== Tubulin-specific chaperone D (TBCD), Homo sapiens (entries 1 to 267 of 803) ==

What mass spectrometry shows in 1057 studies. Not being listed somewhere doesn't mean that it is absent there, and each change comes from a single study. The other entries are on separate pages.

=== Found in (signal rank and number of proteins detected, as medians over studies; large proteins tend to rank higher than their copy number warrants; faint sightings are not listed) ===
  oocytes [no. 100 of 1900 (1 study)]
  entorhinal cortex [no. 180 of 4800 (1 study)]
  germinal vesicle oocytes [no. 290 of 6000 (1 study)]
  2-cell embryo [no. 300 of 6100 (1 study)]
  SNU-423 cells [no. 320 of 6600 (1 study)]
  Hep3B2.1-7 cells [no. 340 of 6600 (1 study)]
  prostate tumor orthograft (Homo sapiens with Mus musculus) [no. 240 of 3000 (1 study)]
  SaOS-2 cells [no. 400 of 7000 (1 study)]
  naive pluripotent stem cells [no. 340 of 4300 (1 study)]
  D283 Med cells [no. 520 of 9600 (1 study)]
  UPMD2 cells [no. 310 of 3200 (1 study)]
  CA1 region of hippocampus [no. 450 of 5300 (1 study)]
  perirhinal cortex [no. 460 of 4900 (1 study)]
  Ewing sarcoma xenograft tumors (Homo sapiens with Mus musculus) [no. 490 of 5600 (1 study)]
  blastocyst [no. 560 of 5800 (1 study)]
  HAP1 cells [no. 650 of 7000 (12 studies, middle half 370 to 890)]
  MDA-MB-231-LM2 cells [no. 600 of 5600 (1 study)]
  iPSC-derived neuronal cells [no. 750 of 7600 (1 study)]
  iPSC-derived neural cells [no. 790 of 8300 (1 study)]
  premotor cortex [no. 540 of 3700 (1 study)]
  A549 cells (Homo sapiens with Influenza B virus) [no. 670 of 5300 (1 study)]
  SK-MEL-28 cells [no. 990 of 11000 (1 study)]
  HCCLM3 cells [no. 730 of 5800 (1 study)]
  jejunal enteroids [no. 790 of 6700 (1 study)]
  bone marrow stromal stem cells [no. 590 of 3700 (1 study)]
  1321N1 cells [no. 1000 of 11000 (1 study)]
  cortical organoids [no. 680 of 4900 (4 studies, 450 to 860)]
  pancreatic stroma [no. 720 of 5300 (1 study)]
  trophectoderm-like cells [no. 920 of 8600 (1 study)]
  GSC456 glioblastoma stem cells [no. 830 of 7000 (1 study)]
  JeKo-1 cells [no. 750 of 5500 (1 study)]
  hippocampal graft (Homo sapiens with Mus musculus) [no. 920 of 7600 (1 study)]
  LS180 cells [no. 1100 of 11000 (1 study)]
  CHP-212 cells [no. 470 of 1900 (1 study)]
  NLF cells [no. 660 of 3600 (1 study)]
  A549-hACE2 cells (Homo sapiens with Severe acute respiratory syndrome coronavirus 2) [no. 940 of 6700 (1 study)]
  BT-474 cells [no. 890 of 5800 (4 studies, 490 to 1600)]
  cervical squamous cell carcinoma cells [no. 930 of 6300 (1 study)]
  COR-L24 cells [no. 1100 of 8500 (1 study)]
  A549-hACE2 cells [no. 980 of 6700 (1 study)]
  LM2 cells [no. 1000 of 7400 (1 study)]
  reticulocytes [no. 420 of 1200 (1 study)]
  fibroblasts (Homo sapiens with human cytomegalovirus) [no. 1000 of 6600 (1 study)]
  medulloblastoma tumor [no. 1100 of 8300 (1 study)]
  HFFF-TERT fibroblasts (Homo sapiens with human cytomegalovirus) [no. 960 of 5800 (1 study)]
  CaOV3 cells [no. 890 of 5000 (1 study)]
  neural stem cells [no. 1200 of 8400 (2 studies, 880 to 1400)]
  UPMM2 cells [no. 690 of 3000 (1 study)]
  midbrain organoids [no. 830 of 4400 (2 studies, 530 to 1100)]
  liver sinusoidal endothelial cells [no. 1100 of 6800 (1 study)]
  Ewing sarcoma cells [no. 1100 of 7300 (1 study)]
  iPSC-derived myoblasts [no. 970 of 5700 (1 study)]
  cultured breast cell line [no. 1100 of 6900 (1 study)]
  embryoid bodies [no. 1100 of 7200 (1 study)]
  Kasumi-1 cells [no. 880 of 4500 (3 studies, 650 to 990)]
  143B cells [no. 890 of 4500 (1 study)]
  lentoid bodies [no. 1200 of 8700 (1 study)]
  A673 cells [no. 1000 of 5900 (2 studies, 960 to 1100)]
  hepatic progenitor cells [no. 770 of 3400 (1 study)]
  UPMM3 cells [no. 760 of 3200 (1 study)]
  SCC13 cells [no. 890 of 4400 (1 study)]
  melanoma [no. 1200 of 7300 (3 studies, 1000 to 3100)]
  MCF7-TR cells [no. 750 of 3100 (1 study)]
  kidney tubular epithelial cells [no. 1300 of 9200 (1 study)]
  BT-549 cells [no. 1000 of 5900 (4 studies, 700 to 2000)]
  pluripotent stem cell-derived neurons [no. 870 of 4100 (1 study)]
  MKL-1 cells (Homo sapiens with Merkel cell polyomavirus) [no. 860 of 3900 (1 study)]
  SH-SY5Y cells [no. 1200 of 7100 (15 studies, middle half 880 to 1400)]
  H9 embryonic stem cells [no. 930 of 4600 (1 study)]
  MOLT-4 cells [no. 1000 of 5600 (2 studies, 840 to 1200)]
  differentiated neurons [no. 790 of 3200 (1 study)]
  HEK293A cells [no. 920 of 4400 (1 study)]
  92-1 cells [no. 750 of 2900 (1 study)]
  synovial fibroblasts [no. 1100 of 6000 (1 study)]
  gingival fibroblasts (Homo sapiens with Human alphaherpesvirus 1) [no. 1000 of 5200 (1 study)]
  UMRC-2 cells [no. 700 of 2400 (1 study)]
  iPSC-derived astrocytes (Homo sapiens with JC polyomavirus) [no. 1200 of 7600 (1 study)]
  HD-MB03 cells [no. 940 of 4300 (2 studies, 860 to 1000)]
  intestinal epithelial cell monolayers [no. 1100 of 5500 (1 study)]
  differentiated neural progenitor cells [no. 1100 of 5900 (1 study)]
  induced pluripotent stem cells [no. 1200 of 7300 (18 studies, middle half 940 to 1500)]
  hTERT RPE-1 cells [no. 1200 of 7100 (3 studies, 720 to 1600)]
  enteroids [no. 1200 of 6300 (1 study)]
  T47D cells [no. 1100 of 5600 (5 studies, 470 to 2000)]
  NB1 cells [no. 1400 of 8300 (2 studies, 990 to 1700)]
  JJN-3 cells [no. 1400 of 8400 (1 study)]
  kidney tubulointerstitium [no. 1200 of 6800 (1 study)]
  low-grade serous ovarian cancer cells [no. 870 of 3400 (1 study)]
  imBMEP-A cells [no. 890 of 3500 (1 study)]
  renal proximal tubular epithelial cells [no. 1300 of 7500 (1 study)]
  MIA PaCa-2 cells [no. 1100 of 5200 (12 studies, middle half 900 to 1300)]
  UM-UC-3 cells [no. 970 of 4100 (2 studies, 600 to 1300)]
  iPSC-derived cortical neurons [no. 1100 of 5500 (2 studies, 850 to 1400)]
  SK-N-BE(2) cells (Homo sapiens with Human alphaherpesvirus 3) [no. 1100 of 5600 (1 study)]
  iPS cells [no. 880 of 3400 (5 studies, 600 to 1900)]
  OVSAHO cells [no. 1100 of 5000 (1 study)]
  lymphoma cell lines [no. 1500 of 9100 (1 study)]
  GP2d cells [no. 1200 of 6200 (1 study)]
  MDA-MB-468 cells [no. 1200 of 5600 (5 studies, 610 to 1500)]
  renal proximal tubular epithelial cells (Homo sapiens with BK polyomavirus) [no. 1300 of 7500 (1 study)]
  bladder cancer cell lines [no. 1100 of 4900 (1 study)]
  A2780 cells [no. 1300 of 7300 (3 studies, 1100 to 1400)]
  cultured cancer cells [no. 1400 of 8300 (1 study)]
  blood platelets [no. 940 of 3700 (2 studies, 430 to 1500)]
  LM3 cells [no. 1100 of 5300 (1 study)]
  SW1990 cells [no. 1300 of 7000 (1 study)]
  embryonic stem cells [no. 1300 of 7200 (5 studies, 1200 to 2000)]
  medulloblastoma [no. 1400 of 7700 (2 studies, 1100 to 1600)]
  induced neurons [no. 1200 of 5900 (5 studies, 790 to 3400)]
  hepatic stellate cells [no. 1300 of 6400 (1 study)]
  retinal pigment epithelium [no. 1300 of 7100 (1 study)]
  LS1034 cells [no. 1400 of 7900 (1 study)]
  NP/inner annulus fibrosus [no. 500 of 990 (1 study)]
  brain organoids (Homo sapiens with Oropouche virus) [no. 1200 of 5200 (1 study)]
  SK-BR-3 cells [no. 1100 of 4400 (2 studies, 520 to 1600)]
  iPSC-derived retinal pigment epithelium [no. 1400 of 7600 (1 study)]
  H4 cells [no. 1200 of 5100 (1 study)]
  BJ-5ta cells [no. 1300 of 6400 (1 study)]
  exocrine pancreas parenchyma [no. 1200 of 5900 (1 study)]
  Panc 10.05 cells [no. 1200 of 5500 (1 study)]
  pleura [no. 1200 of 5500 (1 study)]
  white matter [no. 980 of 3600 (3 studies, 710 to 1800)]
  CD8+ CAR-T cells [no. 1300 of 6400 (1 study)]
  MNT-1 cells [no. 1200 of 5800 (2 studies, 790 to 1700)]
  iPSC-derived cardiac cells [no. 1400 of 6800 (1 study)]
  neural stem cell spheroids [no. 850 of 2600 (1 study)]
  colon organoids [no. 1200 of 5400 (2 studies, 580 to 1800)]
  WaGa cells (Homo sapiens with Merkel cell polyomavirus) [no. 1100 of 4200 (1 study)]
  A-498 cells [no. 1400 of 7400 (1 study)]
  SNU-C5 cells (Homo sapiens with Escherichia coli) [no. 1600 of 9100 (1 study)]
  SK-OV-3 cells [no. 1200 of 4800 (3 studies, 840 to 1300)]
  SU-DIPGXIII cells [no. 850 of 2600 (1 study)]
  TEX cells [no. 1400 of 6800 (1 study)]
  neuroepithelial stem cells [no. 960 of 3200 (1 study)]
  LX-2 cells [no. 1400 of 7300 (2 studies, 1100 to 1800)]
  NCI-H660 cells [no. 1700 of 9500 (1 study)]
  ChiPS4 cells [no. 1100 of 3900 (1 study)]
  bone marrow reticulocytes [no. 710 of 1700 (1 study)]
  Tig120 fibroblasts [no. 1000 of 3500 (1 study)]
  A549 cells (Homo sapiens with Severe acute respiratory syndrome coronavirus 2) [no. 1100 of 4100 (4 studies, 1000 to 2000)]
  lens [no. 510 of 880 (2 studies, 490 to 540)]
  substantia nigra [no. 1200 of 5000 (2 studies, 1000 to 1400)]
  H460 cells [no. 1400 of 6500 (1 study)]
  T24 cells [no. 1200 of 4400 (4 studies, 590 to 1900)]
  THP-1 macrophages (Homo sapiens with Vaccinia virus) [no. 1500 of 7200 (1 study)]
  SK-N-BE(2) cells [no. 1400 of 6600 (2 studies, 1000 to 1800)]
  cerebral organoids [no. 1300 of 5700 (8 studies, middle half 1200 to 1500)]
  osteosarcoma cells [no. 1500 of 7100 (1 study)]
  neural progenitor cells [no. 1400 of 6500 (4 studies, 660 to 2500)]
  NBL-S cells [no. 1100 of 3900 (1 study)]
  CHME3 cells [no. 1100 of 3800 (1 study)]
  IMR-90 cells [no. 1500 of 7500 (1 study)]
  LNCaP AI cells [no. 1400 of 6700 (1 study)]
  MM6 cells [no. 1400 of 5900 (1 study)]
  NT2-D1 cells [no. 1200 of 4800 (1 study)]
  TT cells [no. 1600 of 8100 (1 study)]
  A549 cells (Homo sapiens with Human adenovirus C serotype 5) [no. 1300 of 5600 (1 study)]
  PSN1 cells [no. 1700 of 8900 (1 study)]
  HFFF-TERT fibroblasts [no. 1500 of 6900 (2 studies, 1200 to 1800)]
  HFFF2 cells (Homo sapiens with Human betaherpesvirus 5) [no. 1500 of 6800 (1 study)]
  sperm [no. 1000 of 3300 (8 studies, middle half 610 to 1400)]
  SNU-C5 cells [no. 1600 of 8000 (1 study)]
  HepAD38 cells [no. 1200 of 4400 (1 study)]
  WPMY-1 cells [no. 1000 of 3100 (1 study)]
  GAMG cells [no. 1500 of 7000 (2 studies, 1100 to 2000)]
  Jurkat cells [no. 1500 of 6300 (16 studies, middle half 1200 to 1600)]
  temporal cortex [no. 1300 of 4800 (2 studies, 1000 to 1500)]
  giant cell tumor of bone cells [no. 1600 of 7000 (1 study)]
  OECM-1 cells [no. 1500 of 6700 (1 study)]
  urothelial cells [no. 1600 of 7500 (1 study)]
  IGROV1 cells [no. 1300 of 5200 (1 study)]
  testis [no. 1400 of 5700 (1 study)]
  dermal microvascular endothelial cells [no. 1500 of 6700 (2 studies, 1200 to 1800)]
  U2OS cells [no. 1400 of 5200 (18 studies, middle half 1000 to 1800)]
  mesangial cells [no. 1600 of 6800 (1 study)]
  kidney cortex [no. 1500 of 6200 (1 study)]
  U-87 MG cells [no. 1400 of 5200 (4 studies, 1200 to 2600)]
  osteoblasts [no. 1600 of 7100 (1 study)]
  urothelial cells (Homo sapiens with BK polyomavirus) [no. 1600 of 7500 (1 study)]
  PC-3 cells [no. 1500 of 6400 (9 studies, middle half 1300 to 1800)]
  MCF7 and T47D cells [no. 1600 of 7400 (1 study)]
  HFFF-TERT fibroblasts (Homo sapiens with Vaccinia virus) [no. 1600 of 6900 (2 studies, 1300 to 1900)]
  Mono-Mac-6 cells [no. 1500 of 6000 (1 study)]
  SKM-1 cells [no. 1500 of 6000 (1 study)]
  podocytes [no. 1000 of 2900 (1 study)]
  cancer cell lines [no. 1600 of 6900 (2 studies, 1300 to 1900)]
  1BR3-hTERT cells [no. 1700 of 7400 (1 study)]
  Panc-1 cells [no. 1400 of 5600 (8 studies, middle half 930 to 1600)]
  SW1463 cells [no. 1800 of 8600 (1 study)]
  A549 cells [no. 1500 of 6300 (26 studies, middle half 1200 to 2200)]
  HUVEC-CS cells [no. 1500 of 5900 (1 study)]
  placenta barrier model [no. 1600 of 7000 (1 study)]
  EOL-1 cells [no. 1500 of 5900 (1 study)]
  SKOV3-IP1 cells [no. 1500 of 6300 (1 study)]
  bone marrow mesenchymal stem cells [no. 1400 of 5500 (2 studies, 1300 to 1600)]
  bone marrow plasma cells [no. 1500 of 5900 (1 study)]
  pancreatic duct-like organoids [no. 1400 of 5200 (2 studies, 900 to 1900)]
  myocardium [no. 1500 of 6000 (1 study)]
  OCI-Ly1 cells [no. 1700 of 7900 (1 study)]
  ME-1 cells [no. 1500 of 5800 (1 study)]
  HCT116 cells [no. 1500 of 5400 (31 studies, middle half 1200 to 1900)]
  triple-negative breast cancer cells [no. 940 of 2300 (1 study)]
  hESC-derived organoids [no. 1700 of 7200 (1 study)]
  pericytes [no. 1600 of 6500 (1 study)]
  glioma stem cells [no. 1700 of 7000 (3 studies, 1200 to 2000)]
  A431 cells [no. 1800 of 7900 (3 studies, 1600 to 4200)]
  pancreatic cancer cells [no. 1600 of 6300 (3 studies, 680 to 1700)]
  frontal lobe [no. 1100 of 3000 (1 study)]
  high-grade glioma [no. 1400 of 4600 (1 study)]
  lung endothelial cells [no. 1900 of 8500 (1 study)]
  olfactory bulb [no. 1100 of 3000 (2 studies, 990 to 1300)]
  mammary epithelial and breast cancer cell lines [no. 1300 of 4300 (1 study)]
  brain endothelial cells [no. 1900 of 8500 (1 study)]
  MEL202 R625G-DEG cells [no. 1800 of 7900 (1 study)]
  telencephalic organoids [no. 1600 of 5900 (1 study)]
  iPSC-derived neurons [no. 1700 of 6800 (6 studies, 570 to 2800)]
  cancer-associated fibroblasts [no. 1700 of 6700 (2 studies, 1500 to 1900)]
  meibomian gland carcinoma cells [no. 1300 of 3800 (1 study)]
  stem cell-derived cerebral organoids [no. 1500 of 5600 (1 study)]
  KG-1a cells [no. 1600 of 6000 (1 study)]
  blood [no. 1200 of 3400 (1 study)]
  iPSC-derived cardiomyocyte differentiation culture [no. 1400 of 4400 (1 study)]
  KBM-7 cells [no. 1800 of 7500 (1 study)]
  U1 cells (Homo sapiens with Human immunodeficiency virus 1) [no. 1700 of 6400 (1 study)]
  U251 cells [no. 1500 of 5400 (3 studies, 1100 to 1700)]
  trophoblast stem cells [no. 1500 of 5200 (2 studies, 910 to 2100)]
  293T cells (Homo sapiens with Severe acute respiratory syndrome coronavirus 2) [no. 1800 of 7600 (1 study)]
  hippocampus [no. 1400 of 4200 (3 studies, 380 to 1600)]
  293T cells [no. 1800 of 7600 (1 study)]
  HEK293 Flp-In cells [no. 1900 of 8400 (1 study)]
  H1299 cells [no. 1800 of 7300 (3 studies, 1400 to 2100)]
  stem cell-derived cardiomyocyte aggregates [no. 1300 of 4000 (1 study)]
  2102Ep cells [no. 1200 of 3200 (1 study)]
  MDA-MB-231 cells [no. 1500 of 4800 (32 studies, middle half 1100 to 1700)]
  kidney endothelial cells [no. 2000 of 8500 (1 study)]
  LN-229 cells [no. 950 of 2000 (2 studies, 620 to 1300)]
  foreskin fibroblasts [no. 1200 of 3000 (3 studies, 1100 to 1500)]
  CCRF-CEM cells [no. 1300 of 3600 (1 study)]
  dermal fibroblasts [no. 1600 of 5700 (7 studies, 1100 to 2700)]
  brainstem [no. 1400 of 4000 (1 study)]
  pancreatic stellate cells [no. 1400 of 4200 (1 study)]
  UT-7 cells [no. 1600 of 5900 (1 study)]
  fibroblasts (Homo sapiens with Murine respirovirus) [no. 1800 of 7300 (1 study)]
  HL-60 cells [no. 1600 of 5500 (4 studies, 1100 to 2400)]
  T-REx-293 cells [no. 1800 of 7100 (2 studies, 1300 to 2300)]
  ML-2 cells [no. 1600 of 5800 (1 study)]
  LPS141 cells [no. 1800 of 6600 (1 study)]
  HEK293 cells [no. 1700 of 6000 (46 studies, middle half 1400 to 2100)]
  endothelial cells [no. 1400 of 4300 (1 study)]
  cardiac organoids [no. 1600 of 5200 (2 studies, 1400 to 1800)]
  dental pulp stem cells [no. 1400 of 4400 (1 study)]
  22Rv1 cells [no. 1600 of 5200 (7 studies, 1100 to 2600)]
  KARPAS-45 cells [no. 1300 of 3400 (1 study)]
  BxPC-3 cells [no. 1300 of 3300 (3 studies, 1300 to 1400)]
  HaCaT cells [no. 1800 of 7100 (4 studies, 1300 to 2200)]
  blood outgrowth endothelial cells [no. 2000 of 8300 (1 study)]
  AsPC-1 cells [no. 1400 of 4000 (3 studies, 1400 to 1700)]
  mesenchymal stem cells [no. 1700 of 6300 (3 studies, 1300 to 2100)]
  ovarian clear cell carcinoma cells [no. 1700 of 6100 (1 study)]
  T2 cells [no. 1500 of 4700 (1 study)]
  Ishikawa cells [no. 1600 of 5400 (2 studies, 1000 to 2200)]
  KURAMOCHI cells [no. 1600 of 5100 (1 study)]
  OVCAR-8 cells [no. 1800 of 6300 (2 studies, 1200 to 2400)]
  Expi293F cells [no. 1300 of 3400 (1 study)]
  fibroblasts [no. 1800 of 6800 (5 studies, 1600 to 3800)]
  OCI-AML5 cells [no. 1700 of 5900 (1 study)]
  cholangiocytes [no. 1900 of 7500 (1 study)]